**Caenorhabditis elegans SH3 domain-containing GRB2-like protein B1 (CELE_F35A5.8)**

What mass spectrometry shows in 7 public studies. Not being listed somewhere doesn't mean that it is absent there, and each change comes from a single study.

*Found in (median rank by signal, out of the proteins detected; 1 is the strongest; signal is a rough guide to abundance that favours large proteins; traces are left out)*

whole organism — #2000 of 4800 (2 studies, 1800 to 2300)
whole animal — #2900 of 5200 (2 studies, 2100 to 3700)
young adult — #3300 of 5200 (2 studies, 3200 to 3400)

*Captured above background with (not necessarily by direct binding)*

antiserum co-immunoprecipitations from lysate of mixed-stage Caenorhabditis elegans worms; Sip1 pull-down vs pre-immune serum control, at 20 °C: 8x (n=3)